Title: ZEAMMB73_Zm00001d053453, Phosphoenolpyruvate carboxylase isoform 1, Zea mays

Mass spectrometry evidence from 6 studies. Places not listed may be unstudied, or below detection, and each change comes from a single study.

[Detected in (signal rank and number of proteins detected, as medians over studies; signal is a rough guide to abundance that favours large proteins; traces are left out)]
  leaf: no. 210 of 1700 (1 study)
  root (Zea mays with Herbaspirillum seropedicae): no. 300 of 1000 (1 study)
  embryo: no. 560 of 1700 (1 study)
  root: no. 1400 of 3700 (2 studies, 290 to 2600)

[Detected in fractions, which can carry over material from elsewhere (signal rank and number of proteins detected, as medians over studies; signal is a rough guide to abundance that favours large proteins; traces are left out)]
  leaf, depleted of abundant proteins: no. 450 of 2100 (1 study)

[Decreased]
  callus induced in culture from immature zygotic embryos of maize Tuxpeño VS-535 vs immature zygotic embryos of maize Tuxpeño VS-535; callus induced from immature embryo (one month) vs immature embryo: 2.1× (n=3)